# Cdyl (Chromodomain Y-like protein), Mus musculus

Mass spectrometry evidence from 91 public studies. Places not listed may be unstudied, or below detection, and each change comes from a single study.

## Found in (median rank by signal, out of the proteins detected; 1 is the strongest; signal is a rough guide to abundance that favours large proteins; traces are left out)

- MH22a cells	#1500 of 6300 (1 study)
- bone marrow-derived macrophages	#2300 of 7200 (2 studies, 1700 to 3000)
- Th17 cells	#2600 of 6000 (1 study)
- cortical astrocytes	#2700 of 6500 (1 study)
- spermatocytes	#2900 of 7000 (1 study)
- MutuDC cells	#2900 of 6400 (1 study)
- spermatogonia	#3100 of 7300 (1 study)
- N9 microglia	#2900 of 6300 (1 study)
- bone marrow neutrophils	#2200 of 3400 (1 study)
- activated CD4+ T cells	#2700 of 4800 (1 study)
- NSC-34 cells	#3200 of 6300 (1 study)
- peritoneal mast cells	#2800 of 4700 (1 study)
- Th2 cells	#3600 of 7200 (2 studies, 3400 to 3700)
- testis	#3900 of 8400 (3 studies, 2600 to 5700)
- microglia	#3700 of 7200 (4 studies, 3100 to 5900)
- lymph node T cells	#3700 of 7000 (1 study)
- mast cells	#3600 of 6600 (1 study)
- embryo head	#3800 of 7400 (1 study)
- blood progenitor cells	#4100 of 8300 (1 study)
- retina	#3500 of 6100 (2 studies, 2200 to 4800)
- fibroblasts	#3100 of 4800 (1 study)
- hematopoietic progenitor cells	#3700 of 6600 (1 study)
- femur	#3600 of 6200 (1 study)
- naive CD4+ T cells	#3000 of 4500 (1 study)
- B cells	#3800 of 7000 (2 studies, 3200 to 4500)
- preosteoclasts	#3400 of 5600 (1 study)
- embryonic fibroblasts	#4200 of 7700 (7 studies, 3300 to 5700)
- forearm bone	#3800 of 6400 (1 study)
- Hepa 1-6 cells	#3800 of 6100 (2 studies, 2700 to 4800)
- CD8+ T cells	#4000 of 7000 (8 studies, middle half 3600 to 4400)
- J774A.1 cells	#3800 of 5900 (1 study)
- cardiac outflow tract	#3900 of 6200 (1 study)
- CD4+ T cells	#4200 of 7200 (4 studies, 3900 to 4800)
- pelvis	#3900 of 6100 (1 study)
- cytotoxic T cells	#4100 of 6700 (4 studies, 3300 to 4300)
- spinal cord macrophages	#4800 of 8400 (1 study)
- posterior presomitic mesoderm	#4500 of 7400 (1 study)
- bone marrow inflammatory monocytes	#4300 of 6700 (1 study)
- neural progenitor cells	#4200 of 6300 (1 study)
- anterior presomitic mesoderm	#4700 of 7500 (1 study)
- glomeruli	#5400 of 9700 (1 study)
- somites	#4800 of 7500 (1 study)
- activated B cells	#4900 of 7800 (2 studies, 4600 to 5200)
- embryonic stem cells	#4800 of 7500 (2 studies, 4100 to 5500)
- spleen	#5100 of 8200 (6 studies, 3800 to 5700)
- round spermatids	#4800 of 7000 (1 study)
- T cells	#4900 of 7400 (1 study)
- hepatoma cells	#5300 of 8600 (1 study)
- IMG microglial cells	#5100 of 7700 (2 studies, 4800 to 5400)
- colon	#5500 of 8700 (2 studies, 5200 to 5900)

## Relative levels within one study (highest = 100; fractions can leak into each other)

- microglia 100, BV-2 cells 11, cultured microglia 9
- fractions of neural stem cells: nucleus 100, cytosol 64, whole 25

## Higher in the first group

- wild-type C. rodentium-attached cells (6 dpi) vs uninfected — EpCAM+ colonic epithelial cells sorted from distal colon of C57BL/6 mice — 1.5× (n=3)
- CRM12 C. rodentium-attached cells (6 dpi) vs uninfected — EpCAM+ colonic epithelial cells sorted from distal colon of C57BL/6 mice — 1.6× (n=3)
- CYLD-deficient vs wild-type, day 4 of reprogramming — mouse embryonic fibroblasts and early iPSC colonies during reprogramming with Yamanaka factors — 1.6× (n=3)
- CDAHFD vs regular chow — liver of mice — 1.5× (n=6)
- CCl4 vs olive oil control — liver of male C57BL/6 mice — 1.5× (n=3)
- Ndufs4 knockout vs non-targeting control — allograft tumors of mouse melanoma cells grown in C57BL/6 mice — 1.4× (n=4)
- round spermatids vs late diplotene spermatocytes — sorted male germ cells from mouse testis — quantified only in Round spermatids (n=3)

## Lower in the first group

- activated vs naive — primary B cells from mouse lymph nodes — 1.8× (n=3)
- LPS and IL-4 (24 h) vs naive — CD19+ B cells sorted from lymph nodes of adult C57BL/6 mice — 1.5× (n=3)
- anti-CD40 (40 h) vs naive — B cells purified from lymph nodes of adult C57BL/6 mice — 2.1× (n=3)
- anti-IgM (40 h) vs naive — B cells purified from lymph nodes of adult C57BL/6 mice — 1.9× (n=3)
- anti-IgM + anti-CD40 (40 h) vs naive — B cells purified from lymph nodes of adult C57BL/6 mice — 1.7× (n=3)
- 72 h of epiblast-like cell induction vs untreated — mouse embryonic stem cells (E14TG2a) differentiated towards epiblast-like cells — quantified only in 0 min (n=4)
- 72 h vs 0 h — mouse embryonic stem cell-derived gastruloids — quantified only in 0 h (n=3)
- 96 h vs 0 h — mouse embryonic stem cell-derived gastruloids — quantified only in 0 h (n=3)
- ethanol vs untreated, in Bbs4 knockout cells — mouse kidney medullary (KM) cells — quantified only in Bbs4 KO untreated (n=3)
- NPLC0393 vs no NPLC0393, both with CCl4 — liver of male C57BL/6 mice — 1.6× (n=3)
- IL-4 vs untreated — cultured primary mouse mast cells — 1.7× (n=4)
- IgE and IL-4 vs untreated — cultured primary mouse mast cells — 2.2× (n=4)
- IL-4 and IL-33 vs untreated — cultured primary mouse mast cells — 2.5× (n=4)
- IgE, IL-4 and IL-33 vs untreated — cultured primary mouse mast cells — 2.8× (n=4)
- zygotene vs leptotene spermatocytes — sorted male germ cells from mouse testis — 2.2× (n=3)

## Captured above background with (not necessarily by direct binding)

- EdU pulse-chase (2 h) vs DMSO control with 2 h chase — streptavidin pull-downs of EdU-labelled DNA-bound proteins from murine polyomavirus-infected C57 mouse embryonic fibroblasts — quantified only in Chase EdU (n=5)
- KLF5 antibody pull-down vs IgG control — anti-KLF5 and control IgG immunoprecipitations from mouse trophoblast stem cells — quantified only in TSC KLF5 (n=3)

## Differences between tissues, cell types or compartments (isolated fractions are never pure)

- nucleus vs whole cell input — mouse neural stem cells — 4.1× higher (n=4)
- nucleus vs cytosol — mouse neural stem cells — 1.6× higher (n=4)

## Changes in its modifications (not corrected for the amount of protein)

- S203 phosphorylation (Q9WTK2): BCNU and auranofin (2 h) vs untreated, both without insulin — 3T3-L1 adipocytes differentiated in culture from fibroblasts — 2.3× higher (n=4)
- S203 phosphorylation (Q9WTK2): insulin stimulation vs no insulin, both untreated — 3T3-L1 adipocytes differentiated in culture from fibroblasts — 7× higher (n=4)
- S203 phosphorylation (Q9WTK2): insulin (100 nM, 10 min) vs no insulin, in control cells — mouse 3T3-L1 adipocytes differentiated in culture — 7.5× higher (n=6)
- S203 phosphorylation (Q9WTK2): insulin (100 nM, 10 min) vs no insulin, in MPQ-treated cells — mouse 3T3-L1 adipocytes differentiated in culture — 11× higher (n=4)
- S203 phosphorylation (Q9WTK2): insulin (100 nM, 10 min) vs no insulin, in antimycin A-treated cells — mouse 3T3-L1 adipocytes differentiated in culture — 4.1× higher (n=4)
- S203 phosphorylation (Q9WTK2): ruxolitinib and EPO vs EPO alone, wild-type JAK2 — mouse Ba/F3 pro-B cells expressing JAK2 — 1.9× lower (n=4)
- S203 phosphorylation (Q9WTK2): HBSS starvation (1 h) vs fed DMEM, in ULK1-re-expressing cells — ULK1/ULK2 double knockout mouse embryonic fibroblasts — 2× lower (n=5)
- S203 phosphorylation (Q9WTK2): 32 °C vs 37 °C, both in 350 mOsm/l medium — quiescent primary lung fibroblasts from mice, grown to confluence in culture — 1.4× lower (n=2)
- S211 phosphorylation (Q9WTK2): TNF vs untreated, both insulin-stimulated — mouse 3T3-L1 adipocytes differentiated in culture — 3.5× higher (n=4)
- S211 phosphorylation (Q9WTK2): TNF vs untreated, both unstimulated — mouse 3T3-L1 adipocytes differentiated in culture — 1.8× higher (n=4)
- S211 phosphorylation (Q9WTK2): MEK inhibitor vs DMSO — mouse Ba/F3 pro-B cells expressing JAK2 V617F — quantified only in DMSO (n=4)
- S211 phosphorylation (Q9WTK2): 72 h of epiblast-like cell induction vs untreated — mouse embryonic stem cells (E14TG2a) differentiated towards epiblast-like cells — 6× lower (n=4)
- T202 phosphorylation (Q9WTK2): insulin (100 nM, 10 min) vs no insulin, in control cells — mouse 3T3-L1 adipocytes differentiated in culture — 8.9× higher (n=6)
- T202 phosphorylation (Q9WTK2): chronic insulin vs untreated, both insulin-stimulated — mouse 3T3-L1 adipocytes differentiated in culture — 4.8× lower (n=4)